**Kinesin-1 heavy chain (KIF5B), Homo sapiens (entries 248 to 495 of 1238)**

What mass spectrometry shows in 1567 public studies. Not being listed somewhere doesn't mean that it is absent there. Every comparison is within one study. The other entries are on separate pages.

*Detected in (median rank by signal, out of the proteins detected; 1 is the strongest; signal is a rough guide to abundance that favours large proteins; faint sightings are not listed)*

medulloblastoma — #550 of 7700 (2 studies, 530 to 570)
JeKo-1 cells — #470 of 5500 (1 study)
ML-2 cells — #480 of 5800 (1 study)
fibroblasts — #480 of 5700 (6 studies, 180 to 990)
T-REx-293 cells — #530 of 7100 (2 studies, 320 to 750)
DKFZ-BT66 cells — #480 of 5700 (1 study)
iris — #340 of 2800 (1 study)
Panc-1 cells — #490 of 5900 (7 studies, 210 to 880)
glomerulus — #280 of 1900 (3 studies, 230 to 860)
22Rv1 cells — #460 of 5100 (9 studies, middle half 390 to 940)
telencephalic organoids — #500 of 5900 (1 study)
brain organoids (Homo sapiens with Oropouche virus) — #470 of 5200 (1 study)
Mono-Mac-6 cells — #500 of 6000 (1 study)
astrocytes — #410 of 4000 (3 studies, 270 to 740)
QBI-293 cells — #540 of 7000 (1 study)
SW1463 cells — #600 of 8600 (1 study)
SCC13 cells — #430 of 4400 (1 study)
3D bone model — #380 of 3300 (1 study)
CFPAC-1 cells — #310 of 2300 (1 study)
lymphoblastoid cells — #390 of 3600 (2 studies, 200 to 590)
Kasumi-1 cells — #440 of 4500 (3 studies, 150 to 470)
KM12SM cells — #540 of 6700 (1 study)
neural stem cells — #600 of 8400 (2 studies, 380 to 830)
Hs 766T cells — #350 of 2700 (1 study)
SK-HEP-1 cells — #400 of 3600 (1 study)
WI-38 cells — #340 of 2500 (1 study)
HEK293A cells — #440 of 4400 (1 study)
pancreatic tumor — #610 of 8200 (2 studies, 500 to 710)
SUM159PT cells — #500 of 5600 (6 studies, 210 to 870)
EA.hy926 cells — #600 of 7900 (2 studies, 460 to 750)
low-grade serous ovarian cancer cells — #400 of 3400 (1 study)
kidney tubules — #480 of 5000 (1 study)
pericytes — #550 of 6500 (1 study)
LM3 cells — #500 of 5300 (1 study)
MM6 cells — #530 of 5900 (1 study)
fibroblastic foci — #360 of 2700 (1 study)
LX-2 cells — #590 of 7300 (2 studies, 380 to 810)
ACHN cells — #410 of 3400 (1 study)
ovarian tumor — #600 of 7300 (3 studies, 450 to 1200)
soleus muscle — #480 of 4700 (2 studies, 420 to 540)
astrocytes (Homo sapiens with Human immunodeficiency virus 1 with Severe acute respiratory syndrome coronavirus 2) — #520 of 5600 (1 study)
ECRF24 cells — #400 of 3300 (1 study)
metastatic pancreatic ductal adenocarcinoma tumor — #590 of 7000 (1 study)
UT-7 cells — #540 of 5900 (1 study)
brainstem organoids — #390 of 3000 (1 study)
WPMY-1 cells — #390 of 3100 (1 study)
RS4;11 cells — #540 of 5800 (1 study)
THP-1 cells (Homo sapiens with Semliki Forest virus) — #500 of 4900 (1 study)
OPM-2 cells — #640 of 8100 (1 study)
SW48 cells — #410 of 3400 (1 study)
ARPE-19 cells — #580 of 6600 (2 studies, 190 to 970)
olfactory neuroepithelial cells — #390 of 2900 (1 study)
HUVEC — #560 of 6000 (7 studies, 230 to 1200)
OCI-AML5 cells — #560 of 5900 (1 study)
KM12C cells — #600 of 6800 (1 study)
MKN45 cells — #360 of 2400 (1 study)
OCI-AML3 cells — #480 of 4300 (3 studies, 420 to 1100)
LNCaP cells — #520 of 5000 (8 studies, middle half 410 to 870)
Panc 10.05 cells — #550 of 5500 (1 study)
HEK293 cells — #540 of 5300 (50 studies, middle half 290 to 860)
hESC-derived organoids — #630 of 7200 (1 study)
CCRF-CEM cells — #450 of 3600 (1 study)
451Lu cells — #470 of 4000 (1 study)
PeTa cells — #460 of 3700 (1 study)
brain microvascular endothelial cells — #520 of 4900 (5 studies, 400 to 830)
ES-2 cells — #520 of 4800 (1 study)
dermal fibroblasts — #550 of 5300 (10 studies, middle half 380 to 590)
lymphoma cell lines — #720 of 9100 (1 study)
infrarenal aorta — #360 of 2300 (1 study)
MDA-MB-435 cells — #340 of 2000 (1 study)
spleen — #430 of 3200 (1 study)
CD34+ hematopoietic stem/progenitor cells — #630 of 7000 (1 study)
cerebral organoids — #560 of 5400 (9 studies, middle half 340 to 670)
MIA PaCa-2 cells — #540 of 5200 (12 studies, middle half 360 to 970)
colorectal cancer organoids — #520 of 4600 (4 studies, 220 to 980)
KURAMOCHI cells — #540 of 5100 (1 study)
lung adenocarcinoma cells — #640 of 7100 (2 studies, 450 to 840)
H4 cells — #550 of 5100 (1 study)
EOL-1 cells — #590 of 5900 (1 study)
OCI-AML2 cells — #560 of 5200 (2 studies, 540 to 570)
H9 embryonic stem cells — #520 of 4600 (1 study)
induced neurons — #590 of 5900 (5 studies, 250 to 950)
A375R cells — #580 of 5600 (1 study)
iPSC-derived astrocytes — #640 of 6800 (4 studies, 430 to 1200)
HFE cells — #320 of 1700 (1 study)
CHME3 cells — #470 of 3800 (1 study)
stem cell-derived islets — #530 of 4700 (1 study)
NCI-H2030 cells — #580 of 5600 (2 studies, 370 to 790)
PLB-985 cells — #600 of 5900 (1 study)
CaOV3 cells — #550 of 5000 (1 study)
SNU-387 cells — #620 of 6300 (2 studies, 520 to 720)
left atrium — #570 of 5300 (1 study)
lung tumor — #540 of 4700 (5 studies, 270 to 1700)
blood platelets — #400 of 2600 (4 studies, 220 to 670)
Hs68 cells — #270 of 1200 (1 study)
bone marrow mesenchymal stromal cells — #550 of 4800 (2 studies, 240 to 860)
iPS cells — #460 of 3400 (5 studies, 380 to 940)
OVCAR-8 cells — #620 of 6000 (3 studies, 140 to 620)
SK-N-SH cells (Homo sapiens with Japanese encephalitis virus) — #450 of 3200 (1 study)
KG-1a cells — #610 of 6000 (1 study)
KGN cells — #510 of 4100 (3 studies, 360 to 810)
LOUCY cells — #480 of 3600 (1 study)
intestinal organoid monolayers (Homo sapiens with microbial community) — #640 of 6300 (1 study)
HFF-1 cells — #550 of 4700 (4 studies, 300 to 790)
neural progenitor cells — #610 of 5700 (5 studies, 460 to 900)
U1 cells (Homo sapiens with Human immunodeficiency virus 1) — #650 of 6400 (1 study)
BLM cells — #710 of 7700 (1 study)
aortic smooth muscle cells — #580 of 5300 (1 study)
A2780 cells — #690 of 7300 (3 studies, 630 to 1000)
VM-Cub-1 cells — #400 of 2400 (1 study)
HT-1080 cells — #570 of 5000 (5 studies, 280 to 1400)
PSN1 cells — #770 of 8900 (1 study)
RPMI-8226 cells — #570 of 4900 (3 studies, 140 to 2400)
SW1710 cells — #410 of 2500 (1 study)
MCF10A cells — #480 of 3400 (11 studies, middle half 360 to 850)
HAP1 cells — #680 of 7000 (10 studies, middle half 350 to 830)
pancreatic cancer cells — #650 of 6300 (3 studies, 400 to 860)
VCaP cells — #650 of 6300 (2 studies, 220 to 1100)
SK-N-SH cells (Homo sapiens with West Nile virus) — #470 of 3200 (1 study)
synovial fibroblasts — #530 of 4100 (2 studies, 290 to 770)
glioma stem cells — #690 of 7000 (3 studies, 480 to 1000)
HFF-1 cells (Homo sapiens with Monkeypox virus) — #460 of 3000 (1 study)
RMG-1 cells — #420 of 2500 (1 study)
HepAD38 cells — #550 of 4400 (1 study)
SCC61 cells — #480 of 3300 (1 study)
BeWo b30 cells — #530 of 4000 (1 study)
pancreatic cancer cell lines — #500 of 3500 (1 study)
heart left ventricle — #550 of 4300 (4 studies, 360 to 690)
HL-60 cells — #610 of 5400 (5 studies, 530 to 1900)
T24 cells — #550 of 4400 (4 studies, 230 to 710)
Huh7 cells — #700 of 6900 (13 studies, middle half 540 to 1000)
SIG-M5 cells — #650 of 5800 (1 study)
SNU-475 cells — #270 of 1000 (1 study)
pancreatic β-like cell spheroids — #410 of 2400 (1 study)
HSB-2 cells — #490 of 3300 (1 study)
HPAF-II cells — #440 of 2700 (3 studies, 440 to 540)
KG-1 cells — #660 of 6000 (1 study)
cultured adipocytes — #660 of 6000 (1 study)
H4 neuroglioma cells — #500 of 3500 (1 study)
Caco-2 cells — #590 of 4900 (6 studies, 450 to 930)
BT-20 cells — #660 of 6000 (2 studies, 190 to 1100)
bronchoalveolar lavage fluid (Homo sapiens with Severe acute respiratory syndrome coronavirus 2) — #230 of 720 (1 study)
THP-1 cells (Homo sapiens with Mycobacterium marinum) — #470 of 3100 (1 study)
NBL-S cells — #540 of 3900 (1 study)
MCF7 cells — #550 of 4100 (38 studies, middle half 330 to 830)
LPS141 cells — #700 of 6600 (1 study)
neuroblastoma cells — #450 of 2700 (2 studies, 260 to 640)
AGS cells — #630 of 5300 (3 studies, 600 to 800)
HepG2 cells — #670 of 6000 (20 studies, middle half 430 to 830)
HEL92.1.7 cells — #660 of 5800 (1 study)
SK-MEL-147 cells — #780 of 8000 (1 study)
ME-1 cells — #660 of 5800 (1 study)
MOLT-16 cells — #510 of 3400 (1 study)
trophoblast stem cells — #630 of 5200 (2 studies, 190 to 1100)
Flp-In 293 cells — #770 of 7700 (1 study)
colon mucosa — #540 of 3700 (4 studies, 460 to 730)
paraganglioma — #520 of 3500 (1 study)
gingival crevicular fluid (Homo sapiens with microbial community) — #440 of 2500 (1 study)
OMM2.5 cells — #510 of 3400 (1 study)
iPSC-derived macrophages — #590 of 4500 (4 studies, 560 to 1000)
left atrial appendage — #410 of 2200 (1 study)
bone marrow-derived mesenchymal stromal cells — #230 of 650 (1 study)
MKL-1 cells (Homo sapiens with Merkel cell polyomavirus) — #560 of 3900 (1 study)
HEK293 Flp-In cells — #820 of 8400 (1 study)
cardiac fibroblasts — #500 of 3200 (2 studies, 320 to 690)
SNU-423 cells — #730 of 6600 (1 study)
SK-N-SH cells — #520 of 3300 (1 study)
NIH:OVCAR-3 cells — #630 of 4900 (1 study)
Huh1 cells — #690 of 5900 (2 studies, 250 to 1100)
Hep3B2.1-7 cells — #730 of 6600 (1 study)
head and neck squamous cell carcinoma tumor — #860 of 9200 (1 study)
DU145 cells — #710 of 6200 (2 studies, 580 to 840)
SK-N-BE(2) cells — #730 of 6600 (2 studies, 310 to 1100)
NCI-H1650 cells — #520 of 3300 (1 study)
sperm — #580 of 4000 (7 studies, 190 to 1900)
HPB-ALL cells — #520 of 3200 (1 study)
transplanted colon organoids — #620 of 4700 (1 study)
colon cancer cells — #710 of 6100 (1 study)
HEK293T cells — #640 of 4900 (49 studies, middle half 380 to 780)
nasal epithelium ALI culture — #600 of 4300 (1 study)
activated CD4+ T cells — #540 of 3400 (1 study)
coronary artery endothelial cells — #570 of 3900 (4 studies, 74 to 1000)
LN-229 cells — #410 of 2000 (2 studies, 280 to 530)
RPE1 cells — #510 of 3000 (5 studies, 200 to 710)
NCI-H1975 cells — #680 of 5500 (2 studies, 430 to 940)
adipose tissue mast cells — #500 of 3000 (1 study)
MKN cells — #440 of 2200 (1 study)
pancreatic islets — #630 of 4700 (3 studies, 390 to 790)
colon goblet cells — #760 of 6800 (1 study)
Caki-2 cells — #430 of 2100 (2 studies, 310 to 540)
Caki-1 cells — #490 of 2800 (2 studies, 350 to 630)
nasal epithelium ALI culture (Homo sapiens with Severe acute respiratory syndrome coronavirus 2) — #620 of 4300 (1 study)
U937 cells — #690 of 5400 (6 studies, 240 to 800)
iPSC-derived neurons — #770 of 6600 (5 studies, 370 to 1800)
glioblastoma tumor — #530 of 3100 (1 study)
SF188 cells — #500 of 2800 (1 study)
OVSAHO cells — #670 of 5000 (1 study)
HT-29 cells — #800 of 7100 (6 studies, 54 to 1600)
induced pluripotent stem cells — #800 of 7000 (20 studies, middle half 680 to 1600)
SW620 cells — #680 of 5000 (6 studies, 480 to 790)
aortic endothelial cells — #750 of 6100 (2 studies, 260 to 1200)
Jurkat cells — #720 of 5600 (19 studies, middle half 470 to 850)
hTERT-BJ-5ta fibroblasts — #460 of 2300 (1 study)
umbilical vein endothelial cells — #620 of 4100 (6 studies, 270 to 790)
H292 cells — #400 of 1700 (1 study)
ovarian carcinoma — #650 of 4400 (1 study)
melanoma — #840 of 7300 (3 studies, 750 to 1900)
PANC-1 and stellate cell co-culture — #460 of 2200 (1 study)
KYSE-270 cells — #890 of 8300 (1 study)
LP-1 cells — #890 of 8100 (1 study)
PC-3 cells — #750 of 5800 (10 studies, middle half 380 to 1000)
RD cells — #870 of 7700 (2 studies, 860 to 880)
HaCaT cells — #560 of 3200 (8 studies, middle half 370 to 770)
THP-1 macrophages — #700 of 4900 (9 studies, middle half 580 to 1100)
EGI-1 cells — #760 of 5800 (1 study)
SW480 cells — #810 of 6700 (8 studies, middle half 510 to 1000)
ACH-3P cells — #510 of 2600 (1 study)
SK-MEL-28 cells — #840 of 7000 (2 studies, 480 to 1200)
triple-negative breast cancer cells — #480 of 2300 (1 study)
MNT-1 cells — #760 of 5800 (2 studies, 350 to 1200)
SU.86.86 cells — #890 of 7900 (1 study)
hCMEC/D3 cells — #750 of 5500 (2 studies, 660 to 830)
epidermis — #430 of 1900 (5 studies, 140 to 770)
prostate tumor orthograft (Homo sapiens with Mus musculus) — #550 of 3000 (1 study)
143B cells — #680 of 4500 (1 study)
KM12 cells — #750 of 5500 (2 studies, 170 to 1300)
MFM223 and MDA-MB-231 cells — #840 of 6900 (1 study)
ALL-SIL cells — #580 of 3300 (1 study)
HSMM-C3 cells — #650 of 4100 (1 study)
limbal epithelial stem cells — #650 of 4100 (1 study)
kidney cortex — #690 of 4600 (2 studies, 480 to 900)
ileum — #600 of 3500 (1 study)
HMEC-1 cells — #590 of 3300 (1 study)
epidermis of skin equivalent — #620 of 3700 (1 study)
granulosa cells — #650 of 4000 (4 studies, 400 to 1100)
acute myeloid leukemia cells — #670 of 4300 (1 study)
H1299 cells — #880 of 7300 (3 studies, 690 to 980)
exocrine pancreas parenchyma — #510 of 2500 (1 study)
skin organoid epidermis — #860 of 7100 (1 study)
prostate cancer cells — #940 of 8400 (2 studies, 820 to 1100)
BEAS-2B cells — #520 of 2500 (3 studies, 410 to 750)
H1792 cells — #560 of 2900 (1 study)
BE(2)-C cells — #770 of 5400 (2 studies, 490 to 1000)
testicular peritubular cells — #530 of 2600 (2 studies, 250 to 800)
T-ALL cells — #720 of 4800 (2 studies, 350 to 1100)
tumor-associated macrophages — #720 of 4700 (2 studies, 420 to 1000)
carotid atherosclerotic plaque — #580 of 3000 (2 studies, 270 to 890)
ascending colon — #500 of 2300 (1 study)